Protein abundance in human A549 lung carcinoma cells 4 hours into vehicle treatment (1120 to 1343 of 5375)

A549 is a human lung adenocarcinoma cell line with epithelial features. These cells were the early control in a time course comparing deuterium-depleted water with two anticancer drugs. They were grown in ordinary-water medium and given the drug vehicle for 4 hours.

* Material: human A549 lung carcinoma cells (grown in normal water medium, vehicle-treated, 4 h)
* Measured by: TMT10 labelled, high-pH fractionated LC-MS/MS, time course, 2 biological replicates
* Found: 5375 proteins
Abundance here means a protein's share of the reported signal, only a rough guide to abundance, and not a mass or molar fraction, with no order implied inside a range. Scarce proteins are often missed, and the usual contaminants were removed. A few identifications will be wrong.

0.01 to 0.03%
Angio-associated migratory cell protein (AAMP); ATP-binding cassette sub-family C member 4 (ABCC4); ATP-binding cassette sub-family F member 3 (ABCF3); Complex I assembly factor ACAD9, mitochondrial (ACAD9); Activity-dependent neuroprotector homeobox protein (ADNP); CD166 antigen (ALCAM); Aldehyde dehydrogenase family 16 member A1 (ALDH16A1); Acidic leucine-rich nuclear phosphoprotein 32 family member A (ANP32A); Acidic leucine-rich nuclear phosphoprotein 32 family member B (ANP32B).
Annexin A8-like protein 1 (ANXA8L1/ANXA8); AP-2 complex subunit alpha-2 (AP2A2); Atlastin-2 (ATL2); ATP synthase F(1) complex subunit epsilon, mitochondrial (ATP5F1E/ATP5F1EP2); ATP synthase peripheral stalk subunit b, mitochondrial (ATP5PB); Ataxin-10 (ATXN10); Bromodomain adjacent to zinc finger domain protein 1A (BAZ1A); Bleomycin hydrolase (BLMH); Biliverdin reductase A (BLVRA).
Transcription factor BTF3 (BTF3); Complement component 1 Q subcomponent-binding protein, mitochondrial (C1QBP); Macrophage-capping protein (CAPG); Catalase (CAT); Chromobox protein homolog 3 (CBX3); Coiled-coil domain-containing protein 124 (CCDC124); Pre-mRNA-processing factor 17 (CDC40); Protein CDV3 homolog (CDV3); Charged multivesicular body protein 1a (CHMP1A).
Protein CIP2A (CIP2A); Citron Rho-interacting kinase (CIT); CLIP-associating protein 2 (CLASP2); Chloride intracellular channel protein 4 (CLIC4); Putative lipid scramblase CLPTM1 (CLPTM1); ATP-dependent clpX-like chaperone, mitochondrial (CLPX); Calponin-3 (CNN3); Procollagen galactosyltransferase 1 (COLGALT1); COP9 signalosome complex subunit 3 (COPS3).
COP9 signalosome complex subunit 4 (COPS4); Crooked neck-like protein 1 (CRNKL1); Cleavage stimulation factor subunit 2 (CSTF2); C-terminal-binding protein 2 (CTBP2); Cytochrome b5 type B (CYB5B); NADH-cytochrome b5 reductase 3 (CYB5R3); Probable ATP-dependent RNA helicase DDX56 (DDX56); 2,4-dienoyl-CoA reductase [(3E)-enoyl-CoA-producing], mitochondrial (DECR1); 7-dehydrocholesterol reductase (DHCR7).
Dihydrofolate reductase (DHFR); ATP-dependent DNA/RNA helicase DHX36 (DHX36); Dihydrolipoyllysine-residue acetyltransferase component of pyruvate dehydrogenase complex, mitochondrial (DLAT); DnaJ homolog subfamily C member 9 (DNAJC9); Dynamin-2 (DNM2); Dedicator of cytokinesis protein 5 (DOCK5); Enhancer of mRNA-decapping protein 4 (EDC4); EH domain-containing protein 4 (EHD4); Eukaryotic translation initiation factor 1A, X-chromosomal (EIF1AX).
Interferon-induced, double-stranded RNA-activated protein kinase (EIF2AK2); Elongator complex protein 1 (ELP1); ER membrane protein complex subunit 1 (EMC1); ER membrane protein complex subunit 2 (EMC2); Emerin (EMD); Beta-enolase (ENO3); Erlin-1 (ERLIN1); S-formylglutathione hydrolase (ESD); Fatty acid-binding protein 5 (FABP5).
Protein FAM50A (FAM50A); Protein FAM98A (FAM98A); Fanconi anemia group I protein (FANCI); FK506-binding protein 15 (FKBP15); Peptidyl-prolyl cis-trans isomerase FKBP3 (FKBP3); Peptidyl-prolyl cis-trans isomerase FKBP5 (FKBP5); Peptidyl-prolyl cis-trans isomerase FKBP9 (FKBP9); RNA-binding protein FXR2 (FXR2); Ras GTPase-activating protein-binding protein 2 (G3BP2).
N-acetylgalactosaminyltransferase 7 (GALNT7); GTPase-activating protein and VPS9 domain-containing protein 1 (GAPVD1); Glutamate--cysteine ligase regulatory subunit (GCLM); Golgin subfamily A member 3 (GOLGA3); COP9 signalosome complex subunit 1 (GPS1); G-rich sequence factor 1 (GRSF1); General transcription factor 3C polypeptide 4 (GTF3C4); Histone H1.2 (H1-2); Lymphoid-specific helicase (HELLS).
Huntingtin-interacting protein 1 (HIP1); Signal peptide peptidase (HM13); Heterogeneous nuclear ribonucleoprotein H3 (HNRNPH3); Hippocalcin-like protein 1 (HPCAL1/HPCA); Hypoxanthine-guanine phosphoribosyltransferase (HPRT1); 3-hydroxyacyl-CoA dehydrogenase type-2 (HSD17B10); Very-long-chain 3-oxoacyl-CoA reductase (HSD17B12); Hydroxysteroid dehydrogenase-like protein 2 (HSDL2); Putative heat shock protein HSP 90-beta 4 (HSP90AB4P).
Hsp70-binding protein 1 (HSPBP1); Protein HTATIP2 (HTATIP2); Isocitrate dehydrogenase [NADP], mitochondrial (IDH2); Isocitrate dehydrogenase [NAD] subunit beta, mitochondrial (IDH3B); Interleukin-18 (IL18); Interleukin enhancer-binding factor 2 (ILF2); Integrin beta-5 (ITGB5); Bifunctional arginine demethylase and lysyl-hydroxylase JMJD6 (JMJD6); Kinesin light chain 2 (KLC2).
Ribosomal biogenesis protein LAS1L (LAS1L); Vesicular integral-membrane protein VIP36 (LMAN2); Lipoma-preferred partner (LPP); Leucine-rich repeat-containing protein 47 (LRRC47); Luc7-like protein 3 (LUC7L3); Mesencephalic astrocyte-derived neurotrophic factor (MANF); Dual specificity mitogen-activated protein kinase kinase 3 (MAP2K3); Myristoylated alanine-rich C-kinase substrate (MARCKS); Membrane-bound acylglycerophosphatidylinositol O-acyltransferase MBOAT7 (MBOAT7).
MMS19 nucleotide excision repair protein homolog (MMS19); Large ribosomal subunit protein mL37 (MRPL37); mRNA turnover protein 4 homolog (MRTO4); Metastasis-associated protein MTA1 (MTA1); Metastasis-associated protein MTA2 (MTA2); Myeloid-derived growth factor (MYDGF); Condensin complex subunit 3 (NCAPG); Cytochrome c oxidase subunit NDUFA4 (NDUFA4); Notchless protein homolog 1 (NLE1).
Nucleolar complex protein 2 homolog (NOC2L); U3 small nucleolar RNA-associated protein NOL7 (NOL7); 5'-nucleotidase domain-containing protein 1 (NT5DC1); Nucleobindin-2 (NUCB2); NudC domain-containing protein 1 (NUDCD1); FMR1-interacting protein NUFIP2 (NUFIP2); Nuclear pore complex protein Nup155 (NUP155); Nuclear pore complex protein Nup160 (NUP160); Nucleoporin NUP188 (NUP188).
Nucleoporin p54 (NUP54); Nuclear RNA export factor 1 (NXF1); Oxysterol-binding protein-related protein 8 (OSBPL8); Alpha-parvin (PARVA); PRKC apoptosis WT1 regulator protein (PAWR); Pericentriolar material 1 protein (PCM1); PEST proteolytic signal-containing nuclear protein (PCNP); Prenylcysteine oxidase 1 (PCYOX1); Phosphatidylethanolamine-binding protein 1 (PEBP1).
Serine/threonine-protein phosphatase PGAM5, mitochondrial (PGAM5); Phosphopentomutase (PGM2); Plastin-1 (PLS1); Polymerase delta-interacting protein 3 (POLDIP3); Ribonucleases P/MRP protein subunit POP1 (POP1); Protein phosphatase 3 catalytic subunit alpha (PPP3CA); Peroxiredoxin-5, mitochondrial (PRDX5); Serine/threonine-protein kinase PRP4 homolog (PRP4K); U4/U6 small nuclear ribonucleoprotein Prp31 (PRPF31).
Ribose-phosphate pyrophosphokinase 1 (PRPS1); Proteasome subunit beta type-1 (PSMB1); 26S proteasome non-ATPase regulatory subunit 14 (PSMD14); Proteasome activator complex subunit 2 (PSME2); Proteasome assembly chaperone 2 (PSMG2); Periodic tryptophan protein 2 homolog (PWP2); Queuosine 5'-phosphate N-glycosylase/hydrolase (QNG1); Ras-related protein Rab-1A (RAB1A); Ras-related protein Rab-2A (RAB2A).
Ras-related C3 botulinum toxin substrate 1 (RAC1/RAC2/RAC3); Double-strand-break repair protein rad21 homolog (RAD21); Ran-specific GTPase-activating protein (RANBP1); Ran-binding protein 3 (RANBP3); Ras-related protein Rap-1b (RAP1B/RAP1BL); RNA-binding protein 10 (RBM10); Replication factor C subunit 1 (RFC1); Transforming protein RhoA (RHOA); Ribosome production factor 2 homolog (RPF2).
Large ribosomal subunit protein uL14 (RPL23); Large ribosomal subunit protein uL23 (RPL23A); Large ribosomal subunit protein uL24 (RPL26); Large ribosomal subunit protein eL31 (RPL31); Dolichyl-diphosphooligosaccharide--protein glycosyltransferase subunit 2 (RPN2); Small ribosomal subunit protein uS11 (RPS14); Small ribosomal subunit protein eS24 (RPS24); Small ribosomal subunit protein eS25 (RPS25); Small ribosomal subunit protein eS28 (RPS28).
Small ribosomal subunit protein eS7 (RPS7); Small ribosomal subunit protein eS8 (RPS8); Protein S100-A10 (S100A10); Protein S100-A11 (S100A11); Sorting and assembly machinery component 50 homolog (SAMM50); Histone deacetylase complex subunit SAP18 (SAP18); serine--tRNA ligase (SARS2); Sterol carrier protein 2 (SCP2); Vesicle-trafficking protein SEC22b (SEC22B).
Nucleoporin SEH1 (SEH1L); Serpin B9 (SERPINB9); Splicing factor 3A subunit 3 (SF3A3); Sideroflexin-1 (SFXN1); Sphingosine-1-phosphate lyase 1 (SGPL1); Small glutamine-rich tetratricopeptide repeat-containing protein alpha (SGTA); SH3 domain-binding glutamic acid-rich-like protein 3 (SH3BGRL3); Paired amphipathic helix protein Sin3a (SIN3A); Neutral amino acid transporter B(0) (SLC1A5).
Anion exchange protein 2 (SLC4A2); Mothers against decapentaplegic homolog 3 (SMAD3); SWI/SNF complex subunit SMARCC1 (SMARCC1); SWI/SNF complex subunit SMARCC2 (SMARCC2); U2 small nuclear ribonucleoprotein B'' (SNRPB2); Serine palmitoyltransferase 1 (SPTLC1); Signal recognition particle receptor subunit alpha (SRPRA); Cohesin subunit SA-2 (STAG2); Serine/threonine-protein kinase 24 (STK24).
Activated RNA polymerase II transcriptional coactivator p15 (SUB1); Synapse-associated protein 1 (SYAP1); Nesprin-1 (SYNE1); Transgelin (TAGLN); TAR DNA-binding protein 43 (TARDBP); Testis-expressed protein 10 (TEX10); tRNA (guanine(6)-N(2))-methyltransferase THUMP3 (THUMPD3); TIP41-like protein (TIPRL); Transmembrane protein 214 (TMEM214).
Torsin-1A-interacting protein 1 (TOR1AIP1); Pachytene checkpoint protein 2 homolog (TRIP13); tRNA (adenine(58)-N(1))-methyltransferase non-catalytic subunit TRM6 (TRMT6); Tetratricopeptide repeat protein 27 (TTC27); Gamma-taxilin (TXLNG); Ubiquitin-like domain-containing CTD phosphatase 1 (UBLCP1); Ubiquitin carboxyl-terminal hydrolase 15 (USP15); Ubiquitin carboxyl-terminal hydrolase 3 (USP3); Ubiquitin carboxyl-terminal hydrolase 39 (USP39).
U3 small nucleolar RNA-associated protein 4 homolog (UTP4); Vasodilator-stimulated phosphoprotein (VASP); WD repeat-containing protein 44 (WDR44); Xaa-Pro aminopeptidase 1 (XPNPEP1); Exportin-T (XPOT); Synaptobrevin homolog YKT6 (YKT6); DBIRD complex subunit ZNF326 (ZNF326); Zinc finger Ran-binding domain-containing protein 2 (ZRANB2).